== Vaccinia virus OPG094 (Entry-fusion complex protein OPG094) ==

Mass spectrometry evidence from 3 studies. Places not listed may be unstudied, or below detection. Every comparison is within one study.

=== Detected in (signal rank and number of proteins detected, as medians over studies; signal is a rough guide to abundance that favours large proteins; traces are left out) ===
• HFFF-TERT fibroblasts (Homo sapiens with Vaccinia virus) — rank 2600 of 6500 (2 studies, 1200 to 4000)

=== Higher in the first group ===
• vaccinia virus 6 h vs 18 h mock [human HFFF-TERT fibroblasts]: 3× (n=3)
• vaccinia virus 8 h vs 18 h mock [human HFFF-TERT fibroblasts]: 6.6× (n=3)
• vaccinia virus 12 h vs 18 h mock [human HFFF-TERT fibroblasts]: 14× (n=3)
• vaccinia virus 18 h vs 18 h mock [human HFFF-TERT fibroblasts]: 19× (n=3)
• MVA infection (4 h) vs mock-infected [human HFFF-TERT telomerase-immortalised foreskin fibroblasts]: 20× (n=2)
• MVA infection (8 h) vs mock-infected [human HFFF-TERT telomerase-immortalised foreskin fibroblasts]: 32× (n=2)
• MVA infection (12 h) vs mock-infected [human HFFF-TERT telomerase-immortalised foreskin fibroblasts]: 37× (n=2)
• MVA infection (18 h) vs mock-infected [human HFFF-TERT telomerase-immortalised foreskin fibroblasts]: 32× (n=2)
• MVA infection with cytosine arabinoside (18 h) vs mock-infected [human HFFF-TERT telomerase-immortalised foreskin fibroblasts]: 12× (n=2)
• vvDD-IL15 vaccinia virus infection vs mock [human PANC-1 pancreatic carcinoma cells]: 3.8× (n=4)
• vvDD-IL2 vaccinia virus infection vs mock [human PANC-1 pancreatic carcinoma cells]: 4.2× (n=4)
• MVA infection (4 h) vs mock-infected (4 h) [PMA-differentiated human THP-1 macrophages]: 18× (n=2)
• MVA infection (12 h) vs mock-infected (12 h) [PMA-differentiated human THP-1 macrophages]: 97× (n=2)
• MVA infection with cytosine arabinoside (12 h) vs mock-infected (12 h) [PMA-differentiated human THP-1 macrophages]: 37× (n=2)
• heat-inactivated MVA (12 h) vs mock-infected (12 h) [PMA-differentiated human THP-1 macrophages]: 8.7× (n=2)

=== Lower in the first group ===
• MG132 (from 2 h after infection) vs no MG132, in vaccinia virus infection at 12 h [human HFFF-TERT fibroblasts]: 1.4× (n=3)